Title: Homo sapiens ZNF35 (Zinc finger protein 35)

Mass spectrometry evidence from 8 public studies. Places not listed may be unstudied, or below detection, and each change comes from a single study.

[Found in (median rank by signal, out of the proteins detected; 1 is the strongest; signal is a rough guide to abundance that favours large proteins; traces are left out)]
* MO3.13 cells [#1100 of 1700 (1 study)]
* 2-cell embryo [#3900 of 6100 (1 study)]
* D283 Med cells [#6400 of 9600 (1 study)]

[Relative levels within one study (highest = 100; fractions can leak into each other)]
* Kasumi-9 cells 100, P30-OHKUBO cells 98, HAL-01 cells 85, MHH-CALL-2 cells 84, down to COG-LL-355h cells 15

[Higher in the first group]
* human HMC3 microglial cells | narciclasine (24 h) vs DMSO | 1.8× (n=3)
* human HT-1080 fibrosarcoma cells | elesclomol with CuCl2 vs vehicle (DMSO) | 1.6× (n=3)

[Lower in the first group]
* human KOLF2.1J iPSCs differentiated into neurons in culture | day 21 of neuronal differentiation vs undifferentiated iPSCs | 2× (n=5)

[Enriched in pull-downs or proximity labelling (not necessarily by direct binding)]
* neutravidin pull-downs of biotinylated proteins from human NB4 cells expressing BirA ligase | C/EBPα p30-BirA vs BirA alone | 3.3× (n=4)